**Proteins captured by a photo-crosslinkable illudin probe in the soluble fraction of human A549 lung cancer cells**

Illudins are cytotoxic sesquiterpenes made by mushrooms. They alkylate DNA and other nucleophiles through their strained spirocyclopropane ring. Live A549 lung adenocarcinoma cells were treated with a photo-crosslinkable, alkyne-tagged version of the illudin S probe ILS-1 or with DMSO vehicle, then UV-irradiated. Labelled proteins in the soluble lysate were attached to biotin by click chemistry and enriched on avidin beads, so proteins higher with the probe are candidate illudin binders.

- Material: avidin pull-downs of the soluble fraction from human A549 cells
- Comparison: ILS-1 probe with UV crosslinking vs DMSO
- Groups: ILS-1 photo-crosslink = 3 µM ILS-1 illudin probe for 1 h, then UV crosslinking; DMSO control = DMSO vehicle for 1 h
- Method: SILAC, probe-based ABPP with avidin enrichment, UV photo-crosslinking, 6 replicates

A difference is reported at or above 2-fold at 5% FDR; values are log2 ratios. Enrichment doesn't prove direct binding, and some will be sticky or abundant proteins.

Of 1235 proteins compared, 28 were enriched.

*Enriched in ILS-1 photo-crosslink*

| symbol | log2 fold change | q |
| --- | --- | --- |
| PRCP | +3.7 | 3e-06 |
| LDAH | +3.2 | 3e-05 |
| CTSD | +3.1 | 9e-06 |
| TOMM22 | +2.7 | 0.001 |
| KDSR | +2.5 | 3e-05 |
| PON3 | +2.4 | 0.0003 |
| TIMM17B | +2.3 | 0.006 |
| SLC25A20 | +2.1 | 0.0001 |
| NPC1 | +2.1 | 5e-05 |
| CAVIN1 | +2.0 | 0.0004 |
| CHKA | +1.8 | 0.001 |
| SCARB2 | +1.6 | 0.0003 |
| RPS7 | +1.5 | 4e-05 |
| RAB11B/RAB11A | +1.5 | 7e-05 |
| ALDH1B1 | +1.5 | 0.0004 |
| PHB2 | +1.4 | 0.0005 |
| NASP | +1.4 | 7e-05 |
| HMOX1 | +1.3 | 0.001 |
| CYP20A1 | +1.3 | 0.002 |
| KRT18 | +1.2 | 0.0004 |
| PGRMC2 | +1.2 | 0.002 |
| FLVCR1 | +1.2 | 0.001 |
| PCYOX1 | +1.2 | 0.0004 |
| CALU | +1.1 | 0.002 |
| PRKCSH | +1.1 | 0.008 |
| ITGB1 | +1.1 | 0.003 |
| PSMB6 | +1.1 | 0.006 |
| SYAP1 | +1.0 | 0.002 |

Lysosomal proteins (PRCP, cathepsin D, SCARB2, NPC1) stand out among the enriched proteins, alongside mitochondrial import subunits TOM22 and TIM17B and several lipid-metabolism enzymes. Photoreactive groups also capture some proteins regardless of the attached compound, so individual hits may not reflect illudin binding specifically.